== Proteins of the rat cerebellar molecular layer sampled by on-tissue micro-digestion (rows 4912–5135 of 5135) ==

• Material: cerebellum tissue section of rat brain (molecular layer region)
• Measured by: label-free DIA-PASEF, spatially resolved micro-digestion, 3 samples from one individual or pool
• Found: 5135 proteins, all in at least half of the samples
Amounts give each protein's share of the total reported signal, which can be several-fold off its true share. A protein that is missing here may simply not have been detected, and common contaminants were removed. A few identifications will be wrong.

4912. Rnf181 E3 ubiquitin-protein ligase RNF181 [Q6AXU4] | 3.5 ppm
4913. Sil1 Nucleotide exchange factor SIL1 [Q6P6S4] | 3.5 ppm
4914. Aldh16a1 Aldehyde dehydrogenase family 16 member A1 [Q3T1L0] | 3.5 ppm
4915. Dido1 Death-inducer obliterator 1 [A0A8I5ZXE0] | 3.4 ppm
4916. Cep104 Centrosomal protein of 104 kDa [D3Z8X7] | 3.4 ppm
4917. Kpna2 Importin subunit alpha [A0A8I5Y0C8] | 3.4 ppm
4918. Gtf2f2 General transcription factor IIF subunit 2 [Q01750] | 3.4 ppm
4919. Plekho1 Pleckstrin homology domain-containing family O member 1 [Q5BJM5] | 3.4 ppm
4920. Ift122 Intraflagellar transport protein 122 homolog [A0A0G2JZL6] | 3.4 ppm
4921. B4gat1 Beta-1,4-glucuronyltransferase 1 [A6HZ15] | 3.4 ppm
4922. Anapc16 Anaphase-promoting complex subunit 16 [A0A8I6AKF1] | 3.4 ppm
4923. Stag1 Cohesin subunit SA [A0A0G2K9G6] | 3.4 ppm
4924. Trappc6b Trafficking protein particle complex subunit 6B [A6HBR1] | 3.4 ppm
4925. Grk3 G protein-coupled receptor kinase 3 [P26819] | 3.4 ppm
4926. Enpep Glutamyl aminopeptidase [P50123] | 3.4 ppm
4927. Afap1 Actin filament-associated protein 1 [Q8VH46] | 3.4 ppm
4928. Sp3 Sp3 transcription factor [A0A0G2K5M1] | 3.4 ppm
4929. Nelfb Negative elongation factor complex member B [D4ACV0] | 3.4 ppm
4930. Rbp1 Retinol-binding protein 1 [P02696] | 3.4 ppm
4931. Gla Alpha-galactosidase [A6IVG1] | 3.4 ppm
4932. Bmpr1a Bone morphogenetic protein receptor type-1A [Q78EA7] | 3.4 ppm
4933. Ptpn6 Tyrosine-protein phosphatase non-receptor type 6 [P81718] | 3.3 ppm
4934. Wdr18 WD repeat-containing protein 18 [Q499N3] | 3.3 ppm
4935. Cldnd1 Claudin domain containing 1, isoform CRA_c [A6IQK6] | 3.3 ppm
4936. Anapc5 Anaphase-promoting complex subunit 5 [A1L1K3] | 3.3 ppm
4937. Plch2 Phosphoinositide phospholipase C [A0A8I6GE85] | 3.3 ppm
4938. Mgst3 [A0A8I6AQS8] | 3.3 ppm
4939. Eeig1 RCG45756 [A6JU67] | 3.3 ppm
4940. Rbm45 RNA-binding protein 45 [Q8CFD1] | 3.3 ppm
4941. Pak4 non-specific serine/threonine protein kinase [B5DF62] | 3.3 ppm
4942. Ergic2 Endoplasmic reticulum-Golgi intermediate compartment protein [A0A0G2JYN4] | 3.3 ppm
4943. Mrpl53 Large ribosomal subunit protein mL53 [B2RYW4] | 3.3 ppm
4944. Disp2 Protein dispatched homolog 2 [A6HPC5] | 3.3 ppm
4945. Klhl13 Kelch-like family member 13 [A0A8I6A140] | 3.3 ppm
4946. Elavl2 ELAV-like protein 2 [Q8CH84] | 3.2 ppm
4947. Tmem120a Transmembrane protein 120A [Q5HZE2] | 3.2 ppm
4948. Stom Stomatin [A0A8I5ZV26] | 3.2 ppm
4949. Gdf9 Growth/differentiation factor 9 [Q9Z0X3] | 3.2 ppm
4950. Nudt19 Acyl-coenzyme A diphosphatase NUDT19 [Q6AYD9] | 3.2 ppm
4951. Mrps25 Small ribosomal subunit protein mS25 [Q4QR80] | 3.2 ppm
4952. Acss3 Acyl-CoA synthetase short-chain family member 3, mitochondrial [A0A0G2K047] | 3.2 ppm
4953. Ssbp3 Single-stranded DNA-binding protein 3 [Q9R050] | 3.2 ppm
4954. Rbbp6 RB binding protein 6, ubiquitin ligase [A0A8I6AI92] | 3.2 ppm
4955. Prkab1 5'-AMP-activated protein kinase subunit beta-1 [P80386] | 3.2 ppm
4956. Lrrc8b RCG37902 [A6K5Q4] | 3.2 ppm
4957. C9h2orf88 Small membrane A-kinase anchor protein [D3ZBW5] | 3.1 ppm
4958. Cdh6 Cadherin-6 [P55280] | 3.1 ppm
4959. Cstf3 [A6HNU3] | 3.1 ppm
4960. LOC500183 LOC500183 protein [Q4KM66] | 3.1 ppm
4961. Gprasp2 G protein-coupled receptor associated sorting protein 2 [D4A542] | 3.1 ppm
4962. Igdcc4 Immunoglobulin superfamily DCC subclass member 4 [A0A8I6ASC6] | 3.1 ppm
4963. Dhx8 ATP-dependent RNA helicase DHX8 [A6HJF0] | 3.1 ppm
4964. Cep97 Centrosomal protein of 97 kDa [A6IQR0] | 3.1 ppm
4965. Nudt12 NAD-capped RNA hydrolase NUDT12 [A6JR91] | 3.1 ppm
4966. Svil Supervillin [A0A8I5ZT25] | 3 ppm
4967. Osbpl7 Oxysterol-binding protein [A6HIJ1] | 3 ppm
4968. Cfi Complement factor I [Q9WUW3] | 3 ppm
4969. Flrt3 Leucine-rich repeat transmembrane protein FLRT3 [B1H234] | 3 ppm
4970. Selenos Selenoprotein S [Q8VHV8] | 3 ppm
4971. Cep41 Centrosomal protein of 41 kDa [Q4KM37] | 3 ppm
4972. Nlgn1 Neuroligin-1 [Q62765] | 3 ppm
4973. Clptm1l Lipid scramblase CLPTM1L [A6JUX5] | 3 ppm
4974. Vps37a VPS37A subunit of ESCRT-I [A0A8I6GCD4] | 3 ppm
4975. Rap2c Ras-related protein Rap-2 [A6JMT3] | 3 ppm
4976. Slc27a3 long-chain-fatty-acid--CoA ligase [A6J6L8] | 3 ppm
4977. Slitrk4 SLIT and NTRK-like family, member 4 [A0A8I6AET5] | 3 ppm
4978. Synm RCG24674, isoform CRA_b [A6JBT8] | 3 ppm
4979. Ppp1r3g RCG63346 [A6J7D7] | 2.9 ppm
4980. Nyap2 Neuronal tyrosine-phosphorylated phosphoinositide-3-kinase adaptor 2 [A0A8I5ZK71] | 2.9 ppm
4981. Trpm2 Transient receptor potential cation channel subfamily M member 2 [E9PTA2] | 2.9 ppm
4982. Eif2ak4 eIF-2-alpha kinase GCN2 [D4A7V9] | 2.9 ppm
4983. Os9 Protein OS-9 [Q5RKH6] | 2.9 ppm
4984. Mtrf1l Peptide chain release factor 1-like, mitochondrial [Q4V7E5] | 2.9 ppm
4985. Tfb1m Dimethyladenosine transferase 1, mitochondrial [Q811P6] | 2.9 ppm
4986. Reep6 Receptor expression-enhancing protein 6 [Q5XI60] | 2.9 ppm
4987. Zc3hav1 Zinc finger CCCH-type antiviral protein 1 [Q8K3Y6] | 2.9 ppm
4988. Snrpd1 Small nuclear ribonucleoprotein Sm D1 [A6KNE7] | 2.9 ppm
4989. Ipo13 Importin-13 [Q9JM04] | 2.8 ppm
4990. Cep43 Centrosomal protein 43 [Q4V7C1] | 2.8 ppm
4991. Nyap1 Similar to RIKEN cDNA 9430031J16 (Predicted) [A6J004] | 2.8 ppm
4992. Gan Gigaxonin [D3ZRI9] | 2.8 ppm
4993. Cmip C-Maf-inducing protein [A6IZH3] | 2.8 ppm
4994. Slc24a3 Sodium/potassium/calcium exchanger 3 [Q9EPQ0] | 2.8 ppm
4995. Osbpl10 Oxysterol-binding protein [F1LWM8] | 2.8 ppm
4996. Otub2 ubiquitinyl hydrolase 1 [A0A8I6G7I8] | 2.8 ppm
4997. Nudt4 Diphosphoinositol polyphosphate phosphohydrolase 2 [Q99MY2] | 2.8 ppm
4998. Unc5b Netrin receptor UNC5B [O08722] | 2.8 ppm
4999. Nes Nestin [P21263] | 2.8 ppm
5000. Enpp1 Ectonucleotide pyrophosphatase/phosphodiesterase family member 1 [Q924C3] | 2.8 ppm
5001. Fam210b Family with sequence similarity 210, member B [A6KKW6] | 2.7 ppm
5002. Pik3c2a Phosphatidylinositol 4-phosphate 3-kinase C2 domain-containing subunit alpha [A6I8E5] | 2.7 ppm
5003. Esam Endothelial cell-selective adhesion molecule [Q6AYD4] | 2.7 ppm
5004. Slc30a3 Probable proton-coupled zinc antiporter SLC30A3 [Q6QIX3] | 2.7 ppm
5005. ENSRNOG00000064986 [A0A8I6A456] | 2.7 ppm
5006. Lonrf2 LON peptidase N-terminal domain and ring finger 2 [D3ZX48] | 2.7 ppm
5007. Dgkd Diacylglycerol kinase [A6JQE1] | 2.7 ppm
5008. Kcmf1 E3 ubiquitin-protein ligase KCMF1 [B2RZ97] | 2.7 ppm
5009. Gtf3c1 General transcription factor 3C polypeptide 1 [Q63505] | 2.7 ppm
5010. Acad10 Acyl-CoA dehydrogenase family, member 10 [B5DEF6] | 2.6 ppm
5011. Qrich1 Glutamine-rich 1 [A0A0G2JX16] | 2.6 ppm
5012. Capn1 Calpain-1 catalytic subunit [P97571] | 2.6 ppm
5013. Nrip3 Nuclear receptor interacting protein 3 (Predicted), isoform CRA_a [A6I7Z1] | 2.6 ppm
5014. Il1rapl1 Interleukin-1 receptor accessory protein-like 1 [P59824] | 2.6 ppm
5015. Anapc7 Anaphase-promoting complex subunit 7 [A6J196] | 2.6 ppm
5016. Plxnc1 Plexin C1 [A0A8I5ZKT8] | 2.6 ppm
5017. Ston2 Stonin-2 [D4AB66] | 2.6 ppm
5018. Prelid3a RCG46806, isoform CRA_c [A6IXU9] | 2.6 ppm
5019. Ttpal Similar to 3110080A02Rik protein (Predicted) [A6JX39] | 2.6 ppm
5020. Mb Myoglobin [Q9QZ76] | 2.6 ppm
5021. Snx32 Sorting nexin [F1LU14] | 2.6 ppm
5022. Sike1 Suppressor of IKBKE 1 [Q5FWT9] | 2.6 ppm
5023. Trak2 Trafficking kinesin-binding protein 2 [Q8R2H7] | 2.6 ppm
5024. Notch2 Neurogenic locus notch homolog protein 2 [Q9QW30] | 2.6 ppm
5025. Myof Myoferlin [A0A0G2K695] | 2.5 ppm
5026. Vars2 Valine--tRNA ligase, mitochondrial [Q6MG21] | 2.5 ppm
5027. Adcy6 Adenylate cyclase type 6 [Q03343] | 2.5 ppm
5028. Ephb3 Ephrin type-B receptor 3 [A0A8I5ZVE3] | 2.5 ppm
5029. Tor1a Torsin-1A [Q68G38] | 2.5 ppm
5030. rCG_49520 RCG49520, isoform CRA_a [A6J315] | 2.5 ppm
5031. Exosc2 Exosome complex component RRP4 [A0A8I5Y5D3] | 2.5 ppm
5032. Pcnx3 Pecanex-like protein [A0A8I6AU25] | 2.5 ppm
5033. Arl6ip4 ADP-ribosylation factor-like protein 6-interacting protein 4 [Q4V8I5] | 2.4 ppm
5034. Pcsk2 Neuroendocrine convertase 2 [P28841] | 2.4 ppm
5035. Mrpl23 Large ribosomal subunit protein uL23m [Q63750] | 2.4 ppm
5036. Hykk [A6J4N1] | 2.4 ppm
5037. Fbxl18l1 F-box and leucine-rich repeat protein 18 like 1 [A0A8I6AEK2] | 2.3 ppm
5038. Herc2 E3 ubiquitin-protein ligase HERC2 [A0A0G2JUC9] | 2.3 ppm
5039. Dusp12 Dual specificity protein phosphatase 12 [Q9JIM4] | 2.3 ppm
5040. Slc25a19 Mitochondrial thiamine pyrophosphate carrier [Q6AYL0] | 2.3 ppm
5041. Hace1 E3 ubiquitin-protein ligase HACE1 [D3ZBM7] | 2.3 ppm
5042. Lrrc7 Leucine-rich repeat-containing protein 7 [P70587] | 2.3 ppm
5043. Fchsd2 F-BAR and double SH3 domains protein 2 [A0A0G2K219] | 2.2 ppm
5044. Tpcn1 Two pore calcium channel protein 1 [Q9WTN5] | 2.2 ppm
5045. Esrra Steroid hormone receptor ERR1 [Q5QJV7] | 2.2 ppm
5046. Slc2a13 Proton myo-inositol cotransporter [Q921A2] | 2.2 ppm
5047. Rusf1 RUS family member 1 [Q499P8] | 2.2 ppm
5048. Akap8l A-kinase anchoring protein 8 like [A0A8I6AV30] | 2.1 ppm
5049. Samd4b Sterile alpha motif domain containing 4B [A6J9J0] | 2.1 ppm
5050. Cav2 Caveolin-2 [Q2IBC5] | 2.1 ppm
5051. Arhgdib Rho GDP dissociation inhibitor beta [A0A8I5ZXI2] | 2.1 ppm
5052. Tut7 RNA uridylyltransferase [A0A8I6GE00] | 2 ppm
5053. Safb2 Scaffold attachment factor B2 [A0A8I5ZLW4] | 2 ppm
5054. Fgd1 FYVE, RhoGEF and PH domain-containing protein 1 [A0A8I5ZMG2] | 2 ppm
5055. Gpat4 Glycerol-3-phosphate acyltransferase 4 [A0A8I5ZT34] | 2 ppm
5056. Epn3 Epsin-3 [Q4V882] | 2 ppm
5057. Kcnab1 Voltage-gated potassium channel subunit beta-1 [P63144] | 2 ppm
5058. Rapgefl1 Rap guanine nucleotide exchange factor like 1 [A0A8J8XFA0] | 1.9 ppm
5059. Frmpd4 FERM and PDZ domain-containing protein 4 [A0A8I6ALA6] | 1.9 ppm
5060. Abcc4 ATP-binding cassette subfamily C member 4 [F1M3J4] | 1.9 ppm
5061. Pik3r2 Phosphatidylinositol 3-kinase regulatory subunit beta [Q63788] | 1.9 ppm
5062. Atg4c Cysteine protease [A0A8I5ZXZ8] | 1.9 ppm
5063. Abhd1 Protein ABHD1 [Q5RK23] | 1.9 ppm
5064. Zbtb20 Zinc finger and BTB domain-containing protein 20 [A6IR28] | 1.9 ppm
5065. Atp11c Phospholipid-transporting ATPase [A0A8I5ZV31] | 1.9 ppm
5066. Ppp4r1 Serine/threonine-protein phosphatase 4 regulatory subunit 1 [Q8VI02] | 1.9 ppm
5067. Akap6 A-kinase anchor protein 6 [Q9WVC7] | 1.8 ppm
5068. Trpv2 Transient receptor potential cation channel subfamily V member 2 [Q9WUD2] | 1.8 ppm
5069. Usp20 Ubiquitin carboxyl-terminal hydrolase [A0A8I6AC85] | 1.8 ppm
5070. Ireb2 Iron-responsive element-binding protein 2 [Q62751] | 1.8 ppm
5071. Mroh1 Maestro heat-like repeat family member 1 [A0A0G2JV05] | 1.8 ppm
5072. Rimkla N-acetylaspartylglutamate synthase [A6JZP4] | 1.8 ppm
5073. Gpam Glycerol-3-phosphate acyltransferase 1, mitochondrial [P97564] | 1.8 ppm
5074. Tmf1 TATA element modulatory factor 1 [A0A0G2JZ48] | 1.8 ppm
5075. Usp22 Ubiquitin carboxyl-terminal hydrolase [D3ZTX7] | 1.7 ppm
5076. Uaca Uveal autoantigen with coiled-coil domains and ankyrin repeats [A0A0G2JT68] | 1.7 ppm
5077. Mtpap Mitochondrial poly(A) polymerase [D3ZPN5] | 1.7 ppm
5078. Homer2 Homer protein homolog 2 [O88801] | 1.7 ppm
5079. Ttc33 Similar to osmosis responsive factor (Predicted), isoform CRA_a [A6KGE1] | 1.7 ppm
5080. Arid1b AT-rich interaction domain 1B [A0A0G2JVD3] | 1.7 ppm
5081. Ubl3 Ubiquitin-like protein 3 [Q5BJT2] | 1.7 ppm
5082. Rskr [F1LSX1] | 1.7 ppm
5083. Chrng [A0A0G2K933] | 1.7 ppm
5084. Trim35 E3 ubiquitin-protein ligase TRIM35 [Q5RKG6] | 1.7 ppm
5085. Hp Haptoglobin [P06866] | 1.7 ppm
5086. Arhgef6 Rho guanine nucleotide exchange factor 6 [Q5XXR3] | 1.6 ppm
5087. Mrps2 Small ribosomal subunit protein uS2m [A6JTN4] | 1.6 ppm
5088. Camkmt Calmodulin-lysine N-methyltransferase [B0K012] | 1.6 ppm
5089. Aif1 Allograft inflammatory factor 1 [P55009] | 1.6 ppm
5090. Maged1 Melanoma-associated antigen D1 [Q9ES73] | 1.6 ppm
5091. Zmym2 Zinc finger MYM-type containing 2 [A0A8I6AEP0] | 1.6 ppm
5092. Rnf146 E3 ubiquitin-protein ligase RNF146 [Q5XIK5] | 1.6 ppm
5093. Armcx2 Armadillo repeat containing, X-linked 2 [A0A8I5ZLU9] | 1.6 ppm
5094. Krit1 Krev interaction trapped protein 1 [A0A8I6G7T1] | 1.6 ppm
5095. Stambpl1 AMSH-like protease [B0BMZ5] | 1.6 ppm
5096. Yeats2 YEATS domain-containing protein 2 [A6JSC0] | 1.5 ppm
5097. Dzip3 RING-type E3 ubiquitin transferase [A0A8I6ABS6] | 1.5 ppm
5098. Eepd1 Endonuclease/exonuclease/phosphatase family domain-containing protein 1 [Q5XI74] | 1.5 ppm
5099. Slc25a51 Mitochondrial nicotinamide adenine dinucleotide transporter SLC25A51 [Q52KK3] | 1.5 ppm
5100. Hcn3 Potassium/sodium hyperpolarization-activated cyclic nucleotide-gated channel 3 [Q9JKA8] | 1.5 ppm
5101. Lpin2 phosphatidate phosphatase [A0A0G2JY62] | 1.5 ppm
5102. Sephs2 [A0A8I6AUE8] | 1.5 ppm
5103. Ttc3 E3 ubiquitin-protein ligase TTC3 [D3ZSP7] | 1.4 ppm
5104. Unc5c Netrin receptor UNC5C [Q761X5] | 1.4 ppm
5105. Wdr35 WD repeat-containing protein 35 [A6N6J5] | 1.4 ppm
5106. Tmem117 Transmembrane protein 117 [F1LWX9] | 1.4 ppm
5107. Rnf130 E3 ubiquitin-protein ligase RNF130 [Q6Y290] | 1.4 ppm
5108. Mafg Transcription factor MafG [Q76MX4] | 1.4 ppm
5109. Ptprk Receptor-type tyrosine-protein phosphatase kappa [A5I9F0] | 1.4 ppm
5110. Tinagl1 Tubulointerstitial nephritis antigen-like [Q9EQT5] | 1.3 ppm
5111. Rps6kc1 Ribosomal protein S6 kinase delta-1 [A0A0G2KB60] | 1.3 ppm
5112. Nmd3 60S ribosomal export protein NMD3 [A0A9K3Y797] | 1.3 ppm
5113. Heatr1 HEAT repeat-containing protein 1 [A6KN33] | 1.3 ppm
5114. Jph1 Junctophilin [A6JF93] | 1.3 ppm
5115. Ighmbp2 DNA-binding protein SMUBP-2 [Q9EQN5] | 1.3 ppm
5116. Mlip Muscular LMNA-interacting protein [A0A096MK47] | 1.3 ppm
5117. Mmp17 Matrix metalloproteinase-17 [A6J0R3] | 1.3 ppm
5118. Man2a2 Alpha-mannosidase [A0A0G2JWG1] | 1.3 ppm
5119. Aspn Asporin [A6J6W0] | 1.2 ppm
5120. Scaf1 Splicing factor, arginine/serine-rich 19 [Q63624] | 1.2 ppm
5121. Tub Tubby protein homolog [O88808] | 1.2 ppm
5122. Sh3bp5l SH3 domain-binding protein 5 [A0A0G2K734] | 1.2 ppm
5123. Hpf1 Histone PARylation factor 1 [A0A8I6AFC5] | 1.2 ppm
5124. Brk1 Protein BRICK1 [A6IBT1] | 1.2 ppm
5125. Ankrd27 Ankyrin repeat domain-containing protein 27 [A0A0G2JVS9] | 1.2 ppm
5126. Pam Peptidylglycine alpha-amidating monooxygenase [P14925] | 1.1 ppm
5127. Tmem200c Transmembrane protein 200C [M0R5E3] | 1.1 ppm
5128. Aar2 Protein AAR2 homolog [A0A0G2K0P7] | 1 ppm
5129. Samd12 Sterile alpha motif domain containing 12 [A0A8I6AFQ1] | 1 ppm
5130. Entpd6 Ectonucleoside triphosphate diphosphohydrolase 6 [Q9ER31] | 0.99 ppm
5131. Rmnd5a [D3ZWU9] | 0.88 ppm
5132. Txlna Taxilin alpha [B2GV14] | 0.88 ppm
5133. Lage3 L antigen family member 3 [A6KRQ5] | 0.81 ppm
5134. Snx2 Sorting nexin-2 [B2RYP4] | 0.64 ppm
5135. Copz2 Coatomer subunit zeta [A6HIG8] | 0.55 ppm